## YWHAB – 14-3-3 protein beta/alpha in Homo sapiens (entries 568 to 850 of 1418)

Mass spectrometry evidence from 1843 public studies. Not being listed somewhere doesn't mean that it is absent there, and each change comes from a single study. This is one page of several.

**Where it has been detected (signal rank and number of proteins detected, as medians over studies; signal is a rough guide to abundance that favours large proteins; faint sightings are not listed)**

• peripheral blood AML blasts: rank 400 of 5500 (1 study)
• differentiated SH-SY5Y cells: rank 200 of 1300 (1 study)
• LNCaP cells: rank 380 of 5000 (8 studies, middle half 250 to 580)
• frontal cortex: rank 320 of 3500 (6 studies, 39 to 570)
• peripheral blood leukocytes: rank 350 of 4100 (1 study)
• naive pluripotent stem cells: rank 360 of 4300 (1 study)
• bile duct: rank 290 of 2800 (2 studies, 99 to 480)
• 786-O cells: rank 220 of 1600 (3 studies, 150 to 250)
• hippocampus: rank 360 of 4100 (4 studies, 71 to 620)
• SET-2 cells: rank 430 of 5900 (1 study)
• RERF-LC-KJ cells: rank 320 of 3300 (1 study)
• pelvis bone marrow: rank 410 of 5500 (1 study)
• visceral adipose tissue: rank 270 of 2300 (3 studies, 160 to 290)
• pancreas: rank 340 of 3600 (6 studies, 86 to 930)
• menstrual blood-derived mesenchymal stem cells: rank 200 of 1300 (1 study)
• interventricular septum: rank 420 of 5400 (1 study)
• DU145 cells: rank 440 of 6200 (2 studies, 180 to 700)
• HFF-1 cells (Homo sapiens with Human betaherpesvirus 5): rank 400 of 5100 (1 study)
• NCI-H838 cells: rank 320 of 3100 (1 study)
• UPMD2 cells: rank 320 of 3200 (1 study)
• aortic endothelial cells: rank 440 of 6100 (2 studies, 370 to 520)
• embryo: rank 200 of 1200 (1 study)
• femoral artery: rank 340 of 3600 (1 study)
• bone marrow stromal cells: rank 300 of 2800 (2 studies, 97 to 510)
• luminal progenitor cells: rank 440 of 5800 (1 study)
• choroid plexus organoids: rank 460 of 6300 (1 study)
• neuroblastoma cells: rank 230 of 1600 (3 studies, 150 to 450)
• Huh-7 Lunet cells: rank 300 of 2700 (1 study)
• pericytes (Homo sapiens with Human immunodeficiency virus 1 with Severe acute respiratory syndrome coronavirus 2): rank 460 of 6500 (1 study)
• BT12 cells: rank 280 of 2400 (1 study)
• maternal-fetal contact region: rank 200 of 1200 (1 study)
• metastatic pancreatic ductal adenocarcinoma tumor: rank 490 of 7000 (1 study)
• dermis: rank 280 of 2300 (3 studies, 260 to 800)
• esophagus: rank 310 of 2800 (6 studies, 130 to 810)
• chorionic villus: rank 150 of 680 (1 study)
• IGROV1 cells: rank 420 of 5200 (1 study)
• Huh7 cells: rank 480 of 6500 (14 studies, middle half 160 to 590)
• Hs68 cells: rank 200 of 1200 (1 study)
• SK-N-SH cells: rank 340 of 3300 (1 study)
• endothelial cells: rank 310 of 2700 (2 studies, 32 to 580)
• double-positive cells: rank 450 of 5800 (1 study)
• entorhinal cortex: rank 420 of 4800 (1 study)
• WM-266-4 cells: rank 300 of 2500 (1 study)
• skin: rank 260 of 1900 (16 studies, middle half 210 to 430)
• prostate cancer cells: rank 400 of 4500 (4 studies, 77 to 660)
• pancreatic duct-like organoids: rank 430 of 5200 (2 studies, 160 to 700)
• oral squamous cell carcinoma: rank 410 of 4600 (1 study)
• MKL-1 cells (Homo sapiens with Merkel cell polyomavirus): rank 380 of 3900 (1 study)
• hepatic stellate cells: rank 490 of 6400 (1 study)
• pluripotent stem cell-derived neurons: rank 390 of 4100 (1 study)
• SeAx cells: rank 360 of 3500 (1 study)
• cardiac organoids: rank 440 of 5200 (2 studies, 240 to 640)
• T-ALL cells: rank 420 of 4800 (2 studies, 89 to 760)
• lentoid bodies: rank 570 of 8700 (1 study)
• Caco-2 cells (Homo sapiens with Severe acute respiratory syndrome coronavirus 2): rank 440 of 5100 (4 studies, 120 to 550)
• thoracic aorta: rank 510 of 6800 (1 study)
• mitral valve: rank 270 of 1900 (2 studies, 250 to 280)
• SW1710 cells: rank 310 of 2500 (1 study)
• K029A cells: rank 500 of 6600 (1 study)
• intestinal organoid monolayers (Homo sapiens with microbial community): rank 490 of 6300 (1 study)
• kidney cortex: rank 420 of 4600 (2 studies, 240 to 600)
• teratoma: rank 360 of 3400 (1 study)
• lymphoblastoid cells: rank 320 of 2700 (1 study)
• leukocytes: rank 190 of 880 (1 study)
• liver: rank 430 of 4700 (21 studies, middle half 340 to 620)
• KM12 cells: rank 470 of 5500 (2 studies, 430 to 510)
• mural thrombus: rank 260 of 1700 (1 study)
• triple-negative breast cancer cells: rank 300 of 2300 (1 study)
• soleus muscle: rank 440 of 4700 (2 studies, 390 to 480)
• HEL92.1.7 cells: rank 490 of 5800 (1 study)
• trophoblast stem cells: rank 420 of 4400 (1 study)
• ES-2 cells: rank 440 of 4800 (1 study)
• A673 cells: rank 490 of 5900 (2 studies, 240 to 740)
• mammary gland: rank 200 of 950 (1 study)
• iPSC-derived astrocytes: rank 530 of 6800 (4 studies, 72 to 1500)
• macrophages: rank 390 of 3600 (2 studies, 83 to 690)
• prostate tumor xenograft: rank 250 of 1500 (1 study)
• A-498 cells: rank 480 of 5300 (2 studies, 230 to 720)
• left atrium: rank 470 of 5300 (1 study)
• kidney organoids: rank 410 of 3800 (2 studies, 380 to 430)
• WPMY-1 cells: rank 360 of 3100 (1 study)
• amniotic fluid cells: rank 310 of 2200 (2 studies, 260 to 360)
• temporal artery: rank 430 of 4200 (1 study)
• OV81.2 cells: rank 570 of 7200 (1 study)
• urothelial tumoroids: rank 420 of 3800 (1 study)
• iris: rank 360 of 2800 (1 study)
• UPMM2 cells: rank 370 of 3000 (1 study)
• placental villi (Homo sapiens with Zika virus): rank 380 of 3200 (1 study)
• cartilage chondrocytes: rank 380 of 3100 (1 study)
• IMR-32 cells: rank 380 of 3200 (1 study)
• ovarian carcinoma: rank 450 of 4400 (1 study)
• NB1 cells: rank 620 of 8300 (2 studies, 19 to 1200)
• iPSC-derived cardiac cells: rank 570 of 6800 (1 study)
• drain fluid: rank 260 of 1500 (1 study)
• SUIT-2.028 cells: rank 290 of 1700 (1 study)
• cerebral organoids: rank 520 of 5700 (8 studies, middle half 330 to 680)
• skeletal muscle myotubes: rank 410 of 3400 (2 studies, 150 to 670)
• fibroblasts (Homo sapiens with Murine respirovirus): rank 600 of 7300 (1 study)
• skin tumor: rank 410 of 3500 (2 studies, 160 to 670)
• intracellular in epithelial cells (Pseudomonas aeruginosa with Homo sapiens): rank 460 of 4200 (1 study)
• retinal pigment epithelium: rank 590 of 7100 (1 study)
• myocardium: rank 370 of 2800 (1 study)
• BPH1 cells: rank 280 of 1600 (1 study)
• SK-N-BE(2) cells (Homo sapiens with Human alphaherpesvirus 3): rank 530 of 5600 (1 study)
• UPMM3 cells: rank 400 of 3200 (1 study)
• occipital artery: rank 460 of 4200 (1 study)
• Expi293F cells: rank 420 of 3400 (1 study)
• mesenchymal stem cells: rank 500 of 4800 (4 studies, 170 to 1800)
• pancreatic neuroendocrine neoplasm: rank 610 of 7000 (1 study)
• cortical plate: rank 370 of 2600 (1 study)
• ACH-3P cells: rank 370 of 2600 (1 study)
• A549 cells (Homo sapiens with Severe acute respiratory syndrome coronavirus 2): rank 470 of 4100 (4 studies, 140 to 720)
• breast milk: rank 160 of 460 (1 study)
• skeletal muscle organoids: rank 220 of 920 (1 study)
• B-ALL cells: rank 310 of 1800 (1 study)
• bone marrow mesenchymal stem cells: rank 460 of 4000 (3 studies, 38 to 1400)
• decidua: rank 320 of 1900 (1 study)
• Ewing sarcoma xenograft tumors (Homo sapiens with Mus musculus): rank 560 of 5600 (1 study)
• KM12L4a cells: rank 560 of 5600 (1 study)
• buccal epithelial cells: rank 160 of 440 (1 study)
• epiretinal membrane: rank 250 of 1200 (1 study)
• Panc 10.05 cells: rank 550 of 5500 (1 study)
• QBI-293 cells: rank 630 of 7000 (1 study)
• right atrium: rank 550 of 5200 (2 studies, 490 to 600)
• WI-38 cells: rank 380 of 2500 (1 study)
• left ventricle myocardium: rank 390 of 2700 (3 studies, 380 to 700)
• duodenum: rank 280 of 1300 (2 studies, 240 to 310)
• breast: rank 360 of 2300 (6 studies, 53 to 500)
• hepatocyte spheroids: rank 430 of 3200 (3 studies, 420 to 770)
• LNCaP AI cells: rank 630 of 6700 (1 study)
• Calu-3 cells: rank 670 of 7400 (2 studies, 53 to 1300)
• left ventricle: rank 580 of 5600 (4 studies, 500 to 660)
• wound fluid: rank 220 of 750 (1 study)
• carotid atherosclerotic plaque: rank 430 of 3000 (2 studies, 250 to 610)
• PC-3 and PC-3M cells: rank 400 of 2600 (1 study)
• bladder cancer cell lines: rank 550 of 4900 (1 study)
• LUHMES cells: rank 540 of 4700 (2 studies, 390 to 690)
• surgical drain fluid: rank 320 of 1700 (1 study)
• sputum: rank 240 of 960 (5 studies, 210 to 300)
• skin organoid epidermis: rank 660 of 7100 (1 study)
• kidney tubules: rank 560 of 5000 (1 study)
• Burkitt lymphoma tumor: rank 550 of 4900 (1 study)
• HFFF-TERT fibroblasts (Homo sapiens with human cytomegalovirus): rank 610 of 5800 (1 study)
• placental villi: rank 450 of 3200 (1 study)
• Tig120 fibroblasts: rank 470 of 3500 (1 study)
• carotid artery: rank 280 of 1200 (2 studies, 170 to 390)
• HFFF-TERT fibroblasts (Homo sapiens with Vaccinia virus): rank 670 of 6900 (2 studies, 660 to 690)
• nasal epithelium ALI culture: rank 530 of 4300 (1 study)
• cervix: rank 170 of 460 (1 study)
• umbilical artery: rank 180 of 500 (1 study)
• nasal epithelium ALI culture (Homo sapiens with Severe acute respiratory syndrome coronavirus 2): rank 540 of 4300 (1 study)
• stem cell-derived islets: rank 560 of 4700 (1 study)
• BT-20 cells: rank 640 of 6000 (2 studies, 91 to 1200)
• pancreatic cancer cells: rank 650 of 6300 (3 studies, 180 to 930)
• tumor: rank 650 of 6200 (1 study)
• ovarian clear cell carcinoma cells: rank 650 of 6100 (1 study)
• pancreatic islets: rank 570 of 4700 (3 studies, 200 to 1500)
• lens: rank 250 of 880 (2 studies, 240 to 260)
• cancer-associated fibroblasts: rank 690 of 6700 (2 studies, 28 to 1300)
• endometrial organoids: rank 270 of 1100 (1 study)
• mammary xenograft tumor (Homo sapiens with Mus musculus): rank 760 of 8100 (1 study)
• saliva: rank 230 of 740 (13 studies, middle half 160 to 300)
• Patu-T cells: rank 450 of 2800 (1 study)
• MCF7-TR cells: rank 300 of 1300 (1 study)
• CA1 region of hippocampus: rank 620 of 5300 (1 study)
• HFFF-TERT fibroblasts: rank 710 of 6900 (2 studies, 670 to 750)
• NALM-6 cells: rank 770 of 8100 (1 study)
• CHLA-266 cells: rank 450 of 2700 (1 study)
• OCI cells: rank 460 of 2900 (1 study)
• seminal plasma: rank 240 of 780 (1 study)
• LNCaP-abl cells: rank 380 of 1900 (1 study)
• SK-MEL-28 cells: rank 720 of 7000 (2 studies, 600 to 850)
• BT-549 cells: rank 670 of 5900 (4 studies, 110 to 890)
• induced hepatocytes: rank 660 of 5900 (1 study)
• NCI-H292 cells: rank 390 of 2000 (1 study)
• SUM159PT cells: rank 650 of 5600 (6 studies, 210 to 1600)
• pericytes: rank 700 of 6500 (1 study)
• blood: rank 270 of 950 (3 studies, 230 to 740)
• premotor cortex: rank 530 of 3700 (1 study)
• liver perfusate: rank 120 of 170 (1 study)
• tumor pericytes: rank 670 of 5600 (1 study)
• spleen: rank 510 of 3200 (1 study)
• OSU-CLL cells: rank 260 of 840 (1 study)
• intestine: rank 440 of 2400 (2 studies, 190 to 680)
• cytotrophoblast progenitor cells: rank 490 of 2900 (1 study)
• iPSC-derived neural cells: rank 840 of 8300 (1 study)
• cerebellar cortex: rank 310 of 1100 (2 studies, 110 to 510)
• hepatocytes: rank 550 of 3500 (7 studies, 440 to 1200)
• muscle-tendon tissue: rank 510 of 3000 (1 study)
• saliva (microbial community with Homo sapiens): rank 310 of 1100 (1 study)
• hESC-derived organoids: rank 790 of 7200 (1 study)
• dental pulp: rank 280 of 870 (1 study)
• Hs 578T cells: rank 710 of 5800 (1 study)
• appendix: rank 420 of 2000 (1 study)
• hair shaft: rank 200 of 440 (2 studies, 180 to 220)
• KMS-34 cells: rank 650 of 4700 (1 study)
• cultured breast cell line: rank 800 of 6900 (1 study)
• ARPE-19 cells: rank 780 of 6600 (2 studies, 52 to 1500)
• perirhinal cortex: rank 680 of 4900 (1 study)
• breast cell lines: rank 470 of 2300 (1 study)
• AC16 cells (Homo sapiens with Severe acute respiratory syndrome coronavirus 2): rank 640 of 4400 (1 study)
• WM989-A6-G3 cells: rank 160 of 280 (1 study)
• U1 cells (Homo sapiens with Human immunodeficiency virus 1): rank 790 of 6400 (1 study)
• OKF6/TERT1 cells: rank 630 of 4100 (1 study)
• uterosacral ligament: rank 300 of 870 (1 study)
• embryonic stem cells: rank 850 of 7100 (6 studies, 420 to 2300)
• medulloblastoma: rank 890 of 7700 (2 studies, 360 to 1400)
• prostate tumor orthograft (Homo sapiens with Mus musculus): rank 520 of 2700 (1 study)
• OCI-Ly1 cells: rank 900 of 7900 (1 study)
• HFE145 cells: rank 500 of 2400 (1 study)
• kidney tubulointerstitium: rank 850 of 6800 (1 study)
• MCF7 and T47D cells: rank 890 of 7400 (1 study)
• Ishikawa cells: rank 760 of 5400 (2 studies, 140 to 1400)
• testis: rank 650 of 3900 (2 studies, 560 to 740)
• MO3.13 cells: rank 450 of 1800 (4 studies, 250 to 690)
• skeletal muscle: rank 490 of 2100 (16 studies, middle half 310 to 640)
• urothelial cells (Homo sapiens with BK polyomavirus): rank 920 of 7500 (1 study)
• urothelial cells: rank 920 of 7500 (1 study)
• 1BR3-hTERT cells: rank 920 of 7400 (1 study)
• iPSC-derived skeletal muscle cells: rank 370 of 1200 (1 study)
• internal thoracic artery endothelial cells: rank 590 of 3000 (1 study)
• HSMM-C3 cells: rank 690 of 4100 (1 study)
• 293T cells: rank 800 of 5400 (2 studies, 480 to 1100)
• adipocytes: rank 660 of 3700 (2 studies, 360 to 960)
• H4 cells: rank 790 of 5100 (1 study)
• semen: rank 390 of 1300 (2 studies, 320 to 460)
• low-grade serous ovarian carcinoma cell lines: rank 820 of 5500 (1 study)
• medulla-derived Silk-Ovarioids: rank 270 of 580 (1 study)
• tubulointerstitium: rank 400 of 1300 (1 study)
• GP2d cells: rank 880 of 6200 (1 study)
• renal proximal tubular epithelial cells: rank 980 of 7500 (1 study)
• LM2 cells: rank 970 of 7400 (1 study)
• bone marrow plasma cells: rank 810 of 4900 (2 studies, 280 to 1300)
• vestibular schwannoma: rank 260 of 530 (1 study)
• skull bone marrow: rank 760 of 4300 (1 study)
• cortex-derived Silk-Ovarioids: rank 280 of 580 (1 study)
• brainstem organoids: rank 630 of 3000 (1 study)
• skeletal muscle fibers: rank 550 of 2300 (6 studies, 450 to 1000)
• urine: rank 530 of 2100 (6 studies, 360 to 1300)
• right atrial appendage: rank 730 of 3900 (1 study)
• UMRC-2 cells: rank 580 of 2400 (1 study)
• mesangial cells: rank 970 of 6800 (1 study)
• liver microtissues: rank 430 of 1300 (1 study)
• HK-2 cells (Homo sapiens with Severe acute respiratory syndrome coronavirus 2): rank 780 of 4300 (1 study)
• TIG-3 cells: rank 960 of 6700 (1 study)
• SW1990 cells: rank 990 of 7000 (1 study)
• HFFF-TERT fibroblasts (Homo sapiens with Human betaherpesvirus 5): rank 990 of 7000 (2 studies, 580 to 1400)
• embryoid bodies: rank 1000 of 7200 (1 study)
• HBLAK cells: rank 590 of 2400 (1 study)
• metastatic tumor: rank 550 of 2100 (1 study)
• Purkinje cells: rank 710 of 3400 (1 study)
• iPSC-derived astrocytes (Homo sapiens with JC polyomavirus): rank 1100 of 7600 (1 study)
• A549 cells (Homo sapiens with Human adenovirus C serotype 5): rank 920 of 5600 (1 study)
• motor cortex: rank 680 of 3000 (1 study)
• peritoneum: rank 220 of 320 (1 study)
• renal proximal tubular epithelial cells (Homo sapiens with BK polyomavirus): rank 1100 of 7500 (1 study)
• 293T cells (Homo sapiens with Severe acute respiratory syndrome coronavirus 2): rank 1100 of 7600 (1 study)
• ventricular zone: rank 630 of 2600 (1 study)
• A549 cells (Homo sapiens with Simian adenovirus Y25 with Severe acute respiratory syndrome coronavirus 2): rank 990 of 6400 (1 study)
• NCI-H23 cells: rank 920 of 5400 (2 studies, 310 to 1500)
• left atrial appendage: rank 580 of 2200 (1 study)
• synovial fluid: rank 280 of 490 (1 study)
• iPS cells: rank 730 of 3400 (5 studies, 23 to 880)
• valve interstitial cells: rank 1100 of 7600 (1 study)
• inner limiting membrane: rank 330 of 670 (1 study)
• small intestine epithelium: rank 380 of 890 (1 study)
• HFFF2 cells: rank 1000 of 6700 (1 study)
• outer annulus fibrosus: rank 510 of 1500 (1 study)
• A549-hACE2 cells: rank 1100 of 6700 (1 study)
• A549-hACE2 cells (Homo sapiens with Severe acute respiratory syndrome coronavirus 2): rank 1100 of 6700 (1 study)
• adrenal medulla: rank 650 of 2400 (1 study)
• heart left ventricle: rank 730 of 3100 (5 studies, 570 to 2000)
• cardiac microtissue: rank 760 of 3300 (1 study)
• MKN45 cells: rank 660 of 2400 (1 study)
• OMM2.3 cells: rank 770 of 3300 (1 study)
• sperm: rank 680 of 2600 (9 studies, middle half 380 to 850)
• HCCLM3 cells: rank 1000 of 5800 (1 study)
• inner annulus fibrosus: rank 420 of 970 (1 study)
• spinal cord: rank 390 of 820 (1 study)
• RD cells (Homo sapiens with Enterovirus A71): rank 690 of 2600 (1 study)
• blood plasma: rank 330 of 580 (6 studies, 170 to 740)
• osteoblasts: rank 1200 of 7100 (1 study)
• liver spheroids: rank 840 of 3700 (2 studies, 770 to 910)